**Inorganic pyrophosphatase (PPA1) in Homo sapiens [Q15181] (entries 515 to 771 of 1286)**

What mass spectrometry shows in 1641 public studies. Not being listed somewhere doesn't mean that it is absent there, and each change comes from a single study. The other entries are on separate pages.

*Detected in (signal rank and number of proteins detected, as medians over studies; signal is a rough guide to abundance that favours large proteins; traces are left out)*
• reticulocytes: rank 260 of 1200 (1 study)
• head and neck squamous cell carcinoma tumor: rank 740 of 9200 (1 study)
• NLF cells: rank 460 of 3600 (1 study)
• cerebellar white matter: rank 230 of 890 (1 study)
• OCI cells: rank 410 of 2900 (1 study)
• CHP-212 cells: rank 340 of 1900 (1 study)
• semen: rank 330 of 1800 (1 study)
• MO3.13 cells: rank 370 of 2200 (2 studies, 190 to 550)
• iris: rank 410 of 2800 (1 study)
• lentoid bodies: rank 730 of 8700 (1 study)
• melanoma: rank 670 of 7300 (3 studies, 250 to 1900)
• macrophages: rank 470 of 3600 (2 studies, 440 to 500)
• bone marrow mesenchymal progenitor cells: rank 460 of 3500 (1 study)
• HFFF2 cells: rank 640 of 6700 (1 study)
• BJ-5ta cells: rank 630 of 6400 (1 study)
• nasal epithelium ALI culture (Homo sapiens with Severe acute respiratory syndrome coronavirus 2): rank 520 of 4300 (1 study)
• uterine fluid: rank 390 of 2400 (1 study)
• ARPE-19 cells: rank 640 of 6600 (2 studies, 410 to 870)
• CD8+ T cell clones: rank 420 of 2800 (1 study)
• pancreatic neuroendocrine neoplasm: rank 660 of 7000 (1 study)
• 786-O cells: rank 350 of 1900 (2 studies, 260 to 430)
• differentiated neurons: rank 450 of 3200 (1 study)
• blastocyst: rank 610 of 5800 (1 study)
• SK-N-SH cells (Homo sapiens with Japanese encephalitis virus): rank 450 of 3200 (1 study)
• bone marrow reticulocytes: rank 340 of 1700 (1 study)
• OMM2.5 cells: rank 470 of 3400 (1 study)
• nasal epithelium ALI culture: rank 530 of 4300 (1 study)
• HepaRG cells: rank 380 of 2200 (3 studies, 300 to 450)
• oral squamous cell carcinoma: rank 550 of 4600 (1 study)
• KYSE-270 cells: rank 740 of 8300 (1 study)
• Flp-In T-REx 293 cells: rank 740 of 8300 (1 study)
• cerebellum: rank 500 of 3700 (5 studies, 390 to 850)
• visceral adipose tissue: rank 390 of 2300 (3 studies, 370 to 390)
• JHOC-5 cells: rank 680 of 6900 (2 studies, 620 to 740)
• NCI-H1650 cells: rank 480 of 3300 (1 study)
• peripheral blood leukemia cells: rank 620 of 5600 (3 studies, 540 to 660)
• honeycomb cyst airway: rank 490 of 3500 (1 study)
• A375 cells: rank 610 of 5500 (15 studies, middle half 400 to 840)
• pelvis: rank 610 of 5400 (1 study)
• pancreatic ductal adenocarcinoma cells: rank 320 of 1400 (1 study)
• gastric tumor tissue immune cells: rank 340 of 1600 (1 study)
• CD4+ T cells: rank 610 of 5200 (4 studies, 560 to 2000)
• H292 cells: rank 350 of 1700 (1 study)
• limbal epithelial stem cells: rank 540 of 4100 (1 study)
• coronary artery: rank 250 of 880 (1 study)
• pancreas: rank 510 of 3600 (6 studies, 100 to 900)
• thrombus: rank 410 of 2300 (1 study)
• induced neurons: rank 650 of 5900 (5 studies, 360 to 2100)
• stratum corneum: rank 510 of 3500 (1 study)
• gingival fibroblasts (Homo sapiens with Human alphaherpesvirus 1): rank 620 of 5200 (1 study)
• gingival crevicular fluid (Homo sapiens with microbial community): rank 420 of 2500 (1 study)
• gastric tumor tissue: rank 330 of 1500 (1 study)
• SK-HEP-1 cells: rank 520 of 3600 (1 study)
• red blood cells: rank 240 of 760 (5 studies, 200 to 440)
• skull: rank 560 of 4200 (2 studies, 440 to 680)
• dermal fibroblasts: rank 630 of 5300 (10 studies, middle half 550 to 800)
• urothelial tumor cells: rank 530 of 3700 (1 study)
• primary hepatocytes: rank 610 of 4900 (3 studies, 560 to 630)
• Tig120 fibroblasts: rank 510 of 3500 (1 study)
• glioma stem cells: rank 730 of 7000 (3 studies, 310 to 920)
• cerebral cortex: rank 590 of 4600 (6 studies, 240 to 890)
• HFF-1 cells: rank 600 of 4700 (4 studies, 490 to 720)
• cultured adipocytes: rank 680 of 6000 (1 study)
• HFE cells: rank 360 of 1700 (1 study)
• intrahepatic cholangiocarcinoma cell lines: rank 460 of 2700 (1 study)
• lung microvascular endothelial cells: rank 600 of 4600 (1 study)
• intestinal organoids: rank 300 of 1200 (2 studies, 260 to 350)
• WI-38 cells: rank 440 of 2500 (1 study)
• iPSC-derived cardiac cells: rank 730 of 6800 (1 study)
• HCA2 fibroblasts: rank 390 of 2000 (1 study)
• NCI-H838 cells: rank 500 of 3100 (1 study)
• coronary artery endothelial cells: rank 560 of 3900 (4 studies, 490 to 640)
• substantia nigra: rank 620 of 4800 (3 studies, 550 to 1100)
• colon submucosa/wall: rank 490 of 3000 (1 study)
• iPSC-derived dopaminergic neurons: rank 840 of 8800 (1 study)
• oocytes: rank 390 of 1900 (1 study)
• H1944 cells: rank 460 of 2700 (1 study)
• MCF7-TR cells: rank 320 of 1300 (1 study)
• H9 embryonic stem cells: rank 610 of 4600 (1 study)
• acute myeloid leukemia cells: rank 590 of 4300 (1 study)
• HFF-1 cells (Homo sapiens with Human betaherpesvirus 5): rank 640 of 5100 (1 study)
• SK-N-SH cells: rank 520 of 3300 (1 study)
• astrocytes (Homo sapiens with Human immunodeficiency virus 1 with Severe acute respiratory syndrome coronavirus 2): rank 680 of 5600 (1 study)
• breast: rank 470 of 2600 (5 studies, 99 to 810)
• brain organoids (Homo sapiens with Oropouche virus): rank 660 of 5200 (1 study)
• urothelial tumoroids: rank 560 of 3800 (1 study)
• epidermis: rank 390 of 1900 (3 studies, 380 to 520)
• HFF-1 cells (Homo sapiens with Monkeypox virus): rank 500 of 3000 (1 study)
• LNCaP-abl cells: rank 400 of 1900 (1 study)
• brain microvascular endothelial cells: rank 640 of 4900 (5 studies, 510 to 920)
• 143B cells: rank 620 of 4500 (1 study)
• articular chondrocytes: rank 790 of 7200 (1 study)
• hCMEC/D3 cells: rank 690 of 5500 (2 studies, 530 to 840)
• pancreatic β-like cell spheroids: rank 450 of 2400 (1 study)
• anus: rank 470 of 2600 (1 study)
• 451Lu cells: rank 590 of 4000 (1 study)
• skin: rank 420 of 2000 (13 studies, middle half 360 to 650)
• tear fluid and conjunctival cells: rank 310 of 1100 (1 study)
• skin fibroblasts: rank 600 of 4100 (9 studies, middle half 380 to 790)
• BEAS-2B cells: rank 680 of 5100 (2 studies, 470 to 890)
• lung alveoli: rank 390 of 1700 (1 study)
• hepatic progenitor cells: rank 550 of 3400 (1 study)
• tumor-associated macrophages: rank 650 of 4700 (2 studies, 560 to 750)
• seminal plasma: rank 270 of 780 (1 study)
• UMRC-2 cells: rank 470 of 2400 (1 study)
• induced regulatory T cells: rank 570 of 3500 (1 study)
• breast tumor: rank 550 of 3200 (9 studies, middle half 270 to 640)
• iPS cells: rank 560 of 3400 (5 studies, 540 to 680)
• Caki-2 cells: rank 440 of 2100 (2 studies, 260 to 620)
• neural stem cell spheroids: rank 500 of 2600 (1 study)
• MD55A3 cells: rank 850 of 7700 (1 study)
• colon: rank 640 of 4300 (8 studies, middle half 370 to 700)
• iPSC-derived neuronal cells: rank 850 of 7600 (1 study)
• embryoid bodies: rank 820 of 7200 (1 study)
• umbilical cord blood: rank 460 of 2200 (1 study)
• THP-1 macrophages: rank 620 of 4000 (10 studies, middle half 450 to 800)
• olfactory neuroepithelial cells: rank 530 of 2900 (1 study)
• osteosarcoma cells: rank 820 of 7100 (1 study)
• iPSC-derived endothelial cells: rank 800 of 6700 (1 study)
• mitral valve: rank 530 of 3000 (1 study)
• iPSC-derived astrocytes: rank 810 of 6800 (4 studies, 380 to 1300)
• DAOY cells: rank 760 of 5900 (2 studies, 440 to 1100)
• subplate: rank 280 of 830 (1 study)
• bone marrow mesenchymal stromal cells: rank 680 of 4800 (2 studies, 480 to 890)
• CD8+ T cells: rank 480 of 2400 (4 studies, 220 to 1000)
• SK-MEL-28 cells: rank 820 of 7000 (2 studies, 690 to 960)
• iPSC-derived neural stem cells (Homo sapiens with Dengue virus): rank 380 of 1500 (1 study)
• BT-549 cells: rank 760 of 5900 (4 studies, 550 to 990)
• peripheral blood AML blasts: rank 740 of 5500 (1 study)
• placenta barrier model: rank 830 of 7000 (1 study)
• bone marrow mesenchymal stem cells: rank 630 of 4000 (3 studies, 510 to 1200)
• 1BR3-hTERT cells: rank 860 of 7400 (1 study)
• Merkel cell carcinoma xenograft tumor (Homo sapiens with Mus musculus): rank 1000 of 11000 (1 study)
• bone marrow: rank 620 of 3800 (2 studies, 440 to 800)
• meningioma: rank 330 of 1100 (3 studies, 310 to 530)
• regulatory T cells: rank 560 of 3100 (1 study)
• 2-cell embryo: rank 790 of 6100 (1 study)
• occipital cortex: rank 620 of 3800 (1 study)
• glioblastoma: rank 590 of 3400 (8 studies, middle half 490 to 740)
• Burkitt lymphoma tumor: rank 710 of 4900 (1 study)
• iPSC-derived cardiomyocyte differentiation culture: rank 670 of 4400 (1 study)
• hepatocyte-like cells: rank 590 of 3300 (1 study)
• CD4+ CAR-T cells: rank 740 of 5100 (1 study)
• MNT-1 cells: rank 780 of 5800 (2 studies, 490 to 1100)
• A549 cells (Homo sapiens with Human adenovirus C serotype 5): rank 780 of 5600 (1 study)
• esophagus: rank 550 of 2800 (6 studies, 360 to 860)
• amniotic fluid cells: rank 540 of 2700 (1 study)
• SNU-387 cells: rank 830 of 6300 (2 studies, 600 to 1100)
• SCC-25 cells: rank 600 of 3300 (1 study)
• liver spheroids: rank 630 of 3600 (2 studies, 520 to 750)
• skull bone marrow: rank 690 of 4300 (1 study)
• prostate cancer cells: rank 710 of 4500 (4 studies, 150 to 1000)
• tonsil: rank 630 of 3600 (2 studies, 620 to 650)
• BxPC-3 cells: rank 610 of 3300 (3 studies, 160 to 620)
• high-grade glioma: rank 620 of 3500 (2 studies, 580 to 660)
• olfactory bulb: rank 580 of 3000 (2 studies, 210 to 960)
• LPS141 cells: rank 870 of 6600 (1 study)
• kidney: rank 590 of 3100 (8 studies, middle half 470 to 760)
• breast milk: rank 230 of 460 (1 study)
• A375R cells: rank 810 of 5600 (1 study)
• liver: rank 730 of 4700 (21 studies, middle half 540 to 890)
• HLE-B3 cells: rank 730 of 4600 (1 study)
• breast cell lines: rank 520 of 2300 (1 study)
• patient-derived glioblastoma cells: rank 690 of 4100 (1 study)
• WM239A cells: rank 920 of 7200 (1 study)
• liver sinusoidal endothelial cells: rank 900 of 6800 (1 study)
• hippocampus: rank 710 of 4100 (4 studies, 680 to 1300)
• conventional CD4+ T cells: rank 600 of 3000 (1 study)
• iPSC-derived neural stem cells (Homo sapiens with Zika virus): rank 430 of 1500 (1 study)
• medulla oblongata: rank 600 of 2900 (1 study)
• motor cortex: rank 620 of 3000 (1 study)
• bone marrow stromal cells: rank 590 of 2800 (2 studies, 510 to 680)
• testis: rank 700 of 3900 (2 studies, 400 to 990)
• nasal mucosa: rank 550 of 2400 (2 studies, 520 to 580)
• dental pulp: rank 330 of 870 (1 study)
• adrenal gland: rank 900 of 6300 (3 studies, 500 to 1400)
• myoblasts: rank 590 of 2700 (2 studies, 520 to 660)
• infrarenal aorta: rank 550 of 2300 (1 study)
• astrocytes: rank 720 of 4000 (3 studies, 310 to 760)
• white matter: rank 580 of 2600 (5 studies, 300 to 650)
• brain: rank 780 of 4700 (5 studies, 300 to 1200)
• left atrium: rank 830 of 5300 (1 study)
• AC16 cells: rank 920 of 6500 (2 studies, 910 to 940)
• CD3+ T cells: rank 640 of 3100 (1 study)
• pancreatic tumor stroma: rank 500 of 1900 (1 study)
• endothelial cells: rank 760 of 4300 (1 study)
• placental villi (Homo sapiens with Zika virus): rank 660 of 3200 (1 study)
• gastric tumor stroma: rank 460 of 1500 (1 study)
• fibroblasts: rank 880 of 5700 (6 studies, 510 to 1300)
• gingiva: rank 440 of 1400 (1 study)
• H1688 cells: rank 550 of 2200 (1 study)
• peripheral blood mononuclear cells: rank 900 of 5900 (5 studies, 600 to 1200)
• esophageal epithelium: rank 590 of 2500 (1 study)
• skeletal muscle myotubes: rank 690 of 3400 (2 studies, 590 to 800)
• thyroid: rank 520 of 1900 (3 studies, 470 to 1300)
• myoblasts (Homo sapiens with Zika virus): rank 680 of 3300 (1 study)
• Huh7 cells (Homo sapiens with Dengue virus): rank 510 of 1800 (1 study)
• kidney cortex: rank 820 of 4600 (2 studies, 410 to 1200)
• ascending colon: rank 570 of 2300 (1 study)
• bronchoalveolar lavage fluid: rank 520 of 1900 (4 studies, 340 to 840)
• thoracic aorta: rank 990 of 6800 (1 study)
• epithelium overlying fibroblastic foci: rank 610 of 2500 (1 study)
• frontal cortex: rank 720 of 3500 (6 studies, 560 to 1300)
• iPSC-derived cardiomyocytes: rank 820 of 4600 (8 studies, middle half 700 to 920)
• left ventricle myocardium: rank 500 of 1700 (2 studies, 450 to 560)
• bone marrow leukemic blasts: rank 570 of 2200 (1 study)
• fibroblasts (Homo sapiens with Murine respirovirus): rank 1000 of 7300 (1 study)
• iPSC-derived neural stem cells: rank 470 of 1500 (1 study)
• glomeruli: rank 760 of 3800 (2 studies, 510 to 1000)
• placental villi: rank 700 of 3200 (1 study)
• synovial membrane: rank 1000 of 7000 (1 study)
• left ventricle: rank 880 of 5000 (5 studies, 770 to 1000)
• HEK293T cells (Homo sapiens with Human immunodeficiency virus 1): rank 370 of 890 (1 study)
• parietal cortex: rank 760 of 3700 (1 study)
• gingival crevicular fluid: rank 370 of 880 (1 study)
• dentate gyrus: rank 880 of 4900 (1 study)
• chronic lymphocytic leukemia cells: rank 780 of 3800 (3 studies, 520 to 1100)
• LX-2 cells: rank 1100 of 7300 (2 studies, 600 to 1600)
• LGG275 astrocytoma cells: rank 920 of 5300 (1 study)
• inner limiting membrane: rank 330 of 670 (1 study)
• cardiac microtissue: rank 730 of 3300 (1 study)
• LN-18 cells: rank 610 of 2300 (1 study)
• NCI-H660 cells: rank 1200 of 9500 (1 study)
• HK-2 cells: rank 870 of 4600 (2 studies, 400 to 1300)
• C3A cells: rank 760 of 3400 (1 study)
• exocrine pancreas parenchyma: rank 650 of 2500 (1 study)
• Huh7 cells (Homo sapiens with MERS coronavirus): rank 1100 of 6900 (1 study)
• bone marrow plasma cells: rank 920 of 4900 (2 studies, 470 to 1400)
• iPSC-derived podocytes: rank 760 of 3400 (1 study)
• monocyte-derived macrophages: rank 820 of 3900 (10 studies, middle half 720 to 950)
• giant cell tumor of bone cells: rank 1100 of 7000 (1 study)
• brainstem organoids: rank 730 of 3000 (1 study)
• meninges: rank 700 of 2800 (2 studies, 680 to 720)
• PEO1 cells: rank 1100 of 6300 (1 study)
• microglia: rank 1100 of 7200 (1 study)
• nasal secretions: rank 500 of 1400 (1 study)
• right ventricle myocardium: rank 700 of 2600 (1 study)
• endometrial stromal cells: rank 480 of 1300 (1 study)
• hepatic stellate cells: rank 1100 of 6400 (1 study)
• internal thoracic artery endothelial cells: rank 740 of 3000 (1 study)
• anterior lens capsule: rank 1000 of 5500 (1 study)
• IMR-90 cells: rank 1200 of 7500 (1 study)
• carotid atherosclerotic plaque: rank 760 of 3000 (2 studies, 370 to 1200)
• hepatocytes: rank 820 of 3500 (7 studies, 640 to 1200)
• SF188 cells: rank 730 of 2800 (1 study)
• testicular peritubular cells: rank 700 of 2600 (2 studies, 580 to 820)
• adipose-derived stem cells: rank 770 of 3100 (1 study)
• glomerulus: rank 600 of 1800 (4 studies, 420 to 820)
• lymph node perfusate: rank 540 of 1500 (1 study)
• NCI-H23 cells: rank 1000 of 5400 (2 studies, 990 to 1100)
• brainstem: rank 890 of 4000 (1 study)
• temporal lobe: rank 860 of 3800 (1 study)
• breast lobules: rank 420 of 900 (1 study)
• SU.86.86 cells: rank 1300 of 7900 (1 study)
• small airway: rank 730 of 2600 (1 study)
• stem cell-derived cardiomyocyte aggregates: rank 890 of 4000 (1 study)
• dermal interstitial fluid: rank 510 of 1300 (1 study)